# Proteome of vehicle-treated small cell lung cancer lesions from Nfib-driven mouse lungs [1-370 of 4444]

These lung tumors arose in genetically engineered mice in which Cre delivered to the airways deletes Rb1 and Trp53 and switches on extra Nfib, a transcription factor that drives a highly aggressive form of small cell lung cancer. The mice received only vehicle, and central tumor areas were scraped from fixed, paraffin-embedded lung sections guided by a stained reference slide. Proteins were counted by tandem mass spectrometry.

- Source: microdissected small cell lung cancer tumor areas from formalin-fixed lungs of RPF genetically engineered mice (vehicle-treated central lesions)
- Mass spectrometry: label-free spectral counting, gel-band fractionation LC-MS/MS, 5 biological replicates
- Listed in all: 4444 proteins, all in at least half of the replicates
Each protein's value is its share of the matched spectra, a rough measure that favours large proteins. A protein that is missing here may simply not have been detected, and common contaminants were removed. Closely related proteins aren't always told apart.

| rank | gene | share (%) |
| --- | --- | --- |
| 1 | Alb | 1.1 |
| 2 | Actb/Actg1 | 0.96 |
| 3 | Tubb4b | 0.85 |
| 4 | Tf | 0.69 |
| 5 | Tuba1b | 0.65 |
| 6 | Hsp90ab1 | 0.62 |
| 7 | Hspa8 | 0.55 |
| 8 | Hbb-b2 | 0.46 |
| 9 | Myh9 | 0.46 |
| 10 | Pkm | 0.45 |
| 11 | Hbb-b1 | 0.41 |
| 12 | Eef1a1 | 0.4 |
| 13 | Dync1h1 | 0.4 |
| 14 | Hnrnpa2b1 | 0.38 |
| 15 | Gapdh/Gapdhs | 0.38 |
| 16 | Vim | 0.36 |
| 17 | Serpina3k | 0.36 |
| 18 | H4c1 | 0.34 |
| 19 | Dpysl2 | 0.33 |
| 20 | Hnrnpa3 | 0.33 |
| 21 | Hba/Hbz | 0.33 |
| 22 | Atp5f1b | 0.32 |
| 23 | H2bc7/H2bc3 | 0.32 |
| 24 | Cap1 | 0.32 |
| 25 | Lmnb1 | 0.31 |
| 26 | Eef2 | 0.3 |
| 27 | Rps27a/Uba52/Ubb/… | 0.3 |
| 28 | Eno1 | 0.29 |
| 29 | Hnrnpu | 0.29 |
| 30 | Hist1h2ap/Hist1h2ao/Hist1h2an/… | 0.29 |
| 31 | Hnrnpk | 0.29 |
| 32 | Hsp90aa1 | 0.28 |
| 33 | Lmna | 0.28 |
| 34 | Vcp | 0.27 |
| 35 | Atp5f1a | 0.27 |
| 36 | Sfpq | 0.27 |
| 37 | Nono | 0.25 |
| 38 | Tkt/Tktl2 | 0.25 |
| 39 | C3 | 0.25 |
| 40 | Flna | 0.25 |
| 41 | Hnrnpm | 0.25 |
| 42 | Pzp/A2m | 0.25 |
| 43 | Fn1 | 0.24 |
| 44 | Hspa5 | 0.24 |
| 45 | Cltc | 0.24 |
| 46 | Mki67 | 0.24 |
| 47 | Aldoa/Aldob | 0.23 |
| 48 | Ddx5 | 0.23 |
| 49 | Tubb5 | 0.23 |
| 50 | Ppia | 0.23 |
| 51 | Hnrnpa1 | 0.23 |
| 52 | Pdia3 | 0.22 |
| 53 | Ywhae | 0.22 |
| 54 | Msn | 0.22 |
| 55 | Fasn | 0.22 |
| 56 | Eif4a1 | 0.22 |
| 57 | H1-2/H1-6 | 0.21 |
| 58 | Actc1 | 0.21 |
| 59 | Hsp90b1 | 0.21 |
| 60 | Sptan1 | 0.2 |
| 61 | Pgk1 | 0.2 |
| 62 | Iqgap1 | 0.2 |
| 63 | Hspd1 | 0.2 |
| 64 | Ncl | 0.19 |
| 65 | Dhx9 | 0.19 |
| 66 | Mcm6 | 0.19 |
| 67 | Hspa9 | 0.19 |
| 68 | Ldha/Ldhc | 0.19 |
| 69 | Actn1 | 0.19 |
| 70 | Tpm3 | 0.19 |
| 71 | Fgb | 0.18 |
| 72 | Uba1 | 0.18 |
| 73 | Stip1 | 0.18 |
| 74 | Hmgb2 | 0.18 |
| 75 | Hnrnpl | 0.17 |
| 76 | Mcm2 | 0.17 |
| 77 | Eprs1 | 0.17 |
| 78 | Numa1 | 0.17 |
| 79 | Mdh2 | 0.17 |
| 80 | Ywhaz | 0.16 |
| 81 | Mcm3 | 0.16 |
| 82 | Serpina1c/Serpina1a | 0.16 |
| 83 | Macf1 | 0.16 |
| 84 | P4hb | 0.16 |
| 85 | Ddx39b | 0.16 |
| 86 | Ptma | 0.15 |
| 87 | Hmgb1 | 0.15 |
| 88 | Hnrnpd | 0.15 |
| 89 | Prdx1 | 0.15 |
| 90 | Anxa6 | 0.15 |
| 91 | Sptbn1 | 0.15 |
| 92 | Aco2 | 0.15 |
| 93 | Rpl4 | 0.15 |
| 94 | Cct2 | 0.15 |
| 95 | Pabpc1 | 0.15 |
| 96 | Flnb | 0.15 |
| 97 | Dnmt1 | 0.14 |
| 98 | Khsrp | 0.14 |
| 99 | Fabp5 | 0.14 |
| 100 | Mcm4/Mcm8 | 0.14 |
| 101 | Dhx15 | 0.14 |
| 102 | Tln1/Tln2 | 0.14 |
| 103 | Fga | 0.14 |
| 104 | Tpi1 | 0.14 |
| 105 | Smarca5 | 0.14 |
| 106 | Trim28 | 0.14 |
| 107 | Hspa4 | 0.14 |
| 108 | Macroh2a1 | 0.14 |
| 109 | Acat1 | 0.14 |
| 110 | Fgg | 0.14 |
| 111 | Actn4 | 0.14 |
| 112 | Cbr2 | 0.14 |
| 113 | Cct3 | 0.14 |
| 114 | Apoa1 | 0.14 |
| 115 | Smc1a | 0.14 |
| 116 | Ybx1 | 0.14 |
| 117 | Hnrnph1 | 0.14 |
| 118 | Tagln2 | 0.14 |
| 119 | Matr3 | 0.14 |
| 120 | Gdi2 | 0.14 |
| 121 | Map1b | 0.14 |
| 122 | Rpsa | 0.13 |
| 123 | Snrnp200 | 0.13 |
| 124 | Cct8 | 0.13 |
| 125 | Vcl | 0.13 |
| 126 | Psip1 | 0.13 |
| 127 | H3-3a/H3-5 | 0.13 |
| 128 | Rps3 | 0.13 |
| 129 | Mcm5 | 0.13 |
| 130 | Selenbp1/Selenbp2 | 0.13 |
| 131 | Apoa4 | 0.13 |
| 132 | Mcm7 | 0.13 |
| 133 | Chd4 | 0.13 |
| 134 | Tcp1 | 0.13 |
| 135 | Prpf8 | 0.13 |
| 136 | Myh10 | 0.13 |
| 137 | Pgam1 | 0.13 |
| 138 | Hnrnpab | 0.13 |
| 139 | Atic | 0.13 |
| 140 | Rcc2 | 0.12 |
| 141 | Top2b | 0.12 |
| 142 | Idh2 | 0.12 |
| 143 | Tmpo | 0.12 |
| 144 | Uchl1 | 0.12 |
| 145 | Syncrip | 0.12 |
| 146 | Cfl1 | 0.12 |
| 147 | Rbmxl1 | 0.12 |
| 148 | Calr | 0.12 |
| 149 | Ipo5/Ranbp6 | 0.12 |
| 150 | Eif3a | 0.12 |
| 151 | Hpx | 0.12 |
| 152 | Hnrnpc | 0.12 |
| 153 | Smc3 | 0.12 |
| 154 | Cct4 | 0.12 |
| 155 | Kif5b | 0.12 |
| 156 | Vars1 | 0.12 |
| 157 | Got2 | 0.12 |
| 158 | Sf3b1 | 0.12 |
| 159 | Rpl5 | 0.12 |
| 160 | H1-5 | 0.12 |
| 161 | Ddx3x/D1Pas1 | 0.11 |
| 162 | Hnrnpf | 0.11 |
| 163 | Krt8 | 0.11 |
| 164 | Cand1 | 0.11 |
| 165 | Yars1 | 0.11 |
| 166 | Eftud2 | 0.11 |
| 167 | Anxa5 | 0.11 |
| 168 | Rps4x | 0.11 |
| 169 | Ptbp1 | 0.11 |
| 170 | Vdac1 | 0.11 |
| 171 | Plg | 0.11 |
| 172 | Cct5 | 0.11 |
| 173 | Stmn1/Stmn4 | 0.11 |
| 174 | Srsf1 | 0.11 |
| 175 | Pfn1 | 0.11 |
| 176 | Ddc | 0.11 |
| 177 | Ppp2r1a | 0.11 |
| 178 | Mug1 | 0.11 |
| 179 | Gsn | 0.11 |
| 180 | Parp1 | 0.11 |
| 181 | Ckap4 | 0.11 |
| 182 | Anxa2/Ints6l | 0.11 |
| 183 | Pa2g4 | 0.11 |
| 184 | Rack1 | 0.11 |
| 185 | Nasp | 0.11 |
| 186 | H1-1 | 0.1 |
| 187 | Ran/Rasl2-9 | 0.1 |
| 188 | Des | 0.1 |
| 189 | Pcbp1 | 0.1 |
| 190 | Top2a | 0.1 |
| 191 | Thrap3 | 0.1 |
| 192 | Snd1 | 0.1 |
| 193 | Lmnb2 | 0.1 |
| 194 | Prdx6 | 0.1 |
| 195 | Mybbp1a | 0.1 |
| 196 | Ilf3 | 0.1 |
| 197 | Hp1bp3 | 0.1 |
| 198 | Hnrnpa0 | 0.1 |
| 199 | Fkbp4 | 0.099 |
| 200 | Sf3a1 | 0.099 |
| 201 | Nudc | 0.099 |
| 202 | Ddb1 | 0.099 |
| 203 | Ssb | 0.098 |
| 204 | Rps3a | 0.098 |
| 205 | Fubp1 | 0.098 |
| 206 | Paics | 0.097 |
| 207 | Fus | 0.097 |
| 208 | Calm3/Calm2/Calm1 | 0.097 |
| 209 | Syne2 | 0.096 |
| 210 | Taldo1 | 0.096 |
| 211 | Sf3b3 | 0.096 |
| 212 | Psmd2 | 0.095 |
| 213 | Cp | 0.093 |
| 214 | Aldh1a1 | 0.093 |
| 215 | Actr3/Actr3b | 0.093 |
| 216 | Aldh2 | 0.092 |
| 217 | Slc25a4/Slc25a31 | 0.092 |
| 218 | Rpl7 | 0.092 |
| 219 | Supt16h | 0.092 |
| 220 | Prep | 0.091 |
| 221 | Ganab | 0.091 |
| 222 | Ogdh | 0.091 |
| 223 | Atp6v1a | 0.09 |
| 224 | Tpm4 | 0.09 |
| 225 | Prdx2 | 0.09 |
| 226 | Immt | 0.089 |
| 227 | Arhgdia | 0.089 |
| 228 | Sdha | 0.089 |
| 229 | Hnrnpul2 | 0.089 |
| 230 | Gpi | 0.088 |
| 231 | Pcna | 0.088 |
| 232 | Lig1 | 0.088 |
| 233 | Hk1 | 0.087 |
| 234 | Eef1g | 0.087 |
| 235 | Acaa2 | 0.087 |
| 236 | Nme1 | 0.086 |
| 237 | Rpl7a | 0.086 |
| 238 | Smc4 | 0.086 |
| 239 | Ckb | 0.085 |
| 240 | Ezr | 0.085 |
| 241 | Rplp0 | 0.085 |
| 242 | Cct6a/Cct6b | 0.084 |
| 243 | Anxa1 | 0.084 |
| 244 | Rars1 | 0.084 |
| 245 | Gc | 0.083 |
| 246 | Dek | 0.083 |
| 247 | Ddx17 | 0.083 |
| 248 | Rpl3 | 0.083 |
| 249 | Ckap5 | 0.083 |
| 250 | Ddx1 | 0.083 |
| 251 | Rpn1 | 0.082 |
| 252 | Gart | 0.082 |
| 253 | Tgm2/Tgm5 | 0.082 |
| 254 | Kpnb1 | 0.082 |
| 255 | Atp6v1b2 | 0.081 |
| 256 | Krt18 | 0.081 |
| 257 | Tagln | 0.081 |
| 258 | Smc2 | 0.081 |
| 259 | Acly | 0.081 |
| 260 | H2az2/H2az1 | 0.081 |
| 261 | Cct7 | 0.081 |
| 262 | Serpinh1 | 0.081 |
| 263 | Ap2b1 | 0.081 |
| 264 | Rps8 | 0.08 |
| 265 | Rpl6 | 0.08 |
| 266 | H1-4 | 0.08 |
| 267 | Ahsg | 0.08 |
| 268 | Idh3a | 0.08 |
| 269 | Eif3b | 0.08 |
| 270 | Uqcrc1 | 0.079 |
| 271 | Canx | 0.079 |
| 272 | Elavl4 | 0.079 |
| 273 | Eif3c | 0.079 |
| 274 | Mdh1 | 0.079 |
| 275 | Tpr | 0.078 |
| 276 | Acot7 | 0.078 |
| 277 | Baz1b | 0.078 |
| 278 | Gcn1 | 0.078 |
| 279 | Myef2 | 0.078 |
| 280 | Atp2a2 | 0.078 |
| 281 | Ces1c/Ces1f | 0.078 |
| 282 | Tubb2b | 0.078 |
| 283 | Crmp1 | 0.078 |
| 284 | Ahcy | 0.077 |
| 285 | Ddx21 | 0.077 |
| 286 | Atp1a1/Atp4a | 0.077 |
| 287 | Npm1 | 0.077 |
| 288 | Rbbp4 | 0.077 |
| 289 | Top1/Top1mt | 0.077 |
| 290 | Hyou1 | 0.077 |
| 291 | Psmd11 | 0.076 |
| 292 | Hadha | 0.076 |
| 293 | Rps18 | 0.076 |
| 294 | Cs | 0.075 |
| 295 | Plec | 0.075 |
| 296 | Psmc6 | 0.075 |
| 297 | Kng1 | 0.075 |
| 298 | Ncam1 | 0.075 |
| 299 | Cyb5r3 | 0.075 |
| 300 | Eif4g1 | 0.075 |
| 301 | Gdi1 | 0.075 |
| 302 | Eif2s1 | 0.075 |
| 303 | Eif4a3 | 0.075 |
| 304 | Arid1a | 0.075 |
| 305 | Psmc2 | 0.074 |
| 306 | Fscn1 | 0.074 |
| 307 | Krt7 | 0.074 |
| 308 | Uqcrc2 | 0.074 |
| 309 | Impdh2 | 0.074 |
| 310 | Srrt | 0.073 |
| 311 | Ndufs1 | 0.073 |
| 312 | Ywhaq | 0.073 |
| 313 | Rbm14 | 0.073 |
| 314 | Septin7 | 0.073 |
| 315 | Smarca4 | 0.073 |
| 316 | Cavin1 | 0.073 |
| 317 | Sars1 | 0.073 |
| 318 | Smarcc1 | 0.072 |
| 319 | Coro1c/Coro6 | 0.072 |
| 320 | Glud1 | 0.072 |
| 321 | Tufm | 0.072 |
| 322 | Rtcb | 0.071 |
| 323 | Rps13 | 0.071 |
| 324 | Upf1 | 0.071 |
| 325 | Ppp1ca | 0.071 |
| 326 | Ssrp1 | 0.071 |
| 327 | Ywhab | 0.071 |
| 328 | Rnh1 | 0.07 |
| 329 | Rdx | 0.07 |
| 330 | Krt19 | 0.07 |
| 331 | Rpa1 | 0.07 |
| 332 | Ctsd | 0.07 |
| 333 | Serbp1 | 0.069 |
| 334 | Nap1l1 | 0.069 |
| 335 | Ctps1 | 0.069 |
| 336 | Basp1 | 0.069 |
| 337 | Srrm2 | 0.069 |
| 338 | Anp32a/Anp32c | 0.069 |
| 339 | Pebp1/Pbp2 | 0.068 |
| 340 | Gmps | 0.068 |
| 341 | Fh | 0.068 |
| 342 | Sae1 | 0.068 |
| 343 | Prpf19 | 0.068 |
| 344 | Lars1 | 0.067 |
| 345 | Xpo1 | 0.067 |
| 346 | Serpinc1 | 0.066 |
| 347 | Gars1 | 0.066 |
| 348 | Elavl1 | 0.066 |
| 349 | Cat | 0.066 |
| 350 | Septin11 | 0.066 |
| 351 | Rps11 | 0.065 |
| 352 | Tubb3 | 0.065 |
| 353 | Rplp2 | 0.065 |
| 354 | Rrbp1 | 0.065 |
| 355 | Msh6 | 0.065 |
| 356 | Pds5b | 0.065 |
| 357 | Nedd4/Nedd4l | 0.065 |
| 358 | Rps9 | 0.064 |
| 359 | G3bp1 | 0.064 |
| 360 | Uba2 | 0.064 |
| 361 | Usp5 | 0.064 |
| 362 | Apoe | 0.064 |
| 363 | Hnrnpll | 0.064 |
| 364 | Ftl1 | 0.064 |
| 365 | Fbl | 0.064 |
| 366 | Huwe1 | 0.064 |
| 367 | Crabp1 | 0.064 |
| 368 | Msh2 | 0.063 |
| 369 | Gtf2i/Gtf2ird2 | 0.063 |
| 370 | Hcfc1 | 0.063 |

Cytoskeletal proteins, chaperones, glycolytic enzymes and RNA-binding hnRNPs make up much of the top, as expected for a dense, rapidly dividing tumor, and Ki-67 ranks unusually high. Albumin, serotransferrin, hemoglobins, complement C3 and Serpina3k come from blood and plasma held in the lung tissue.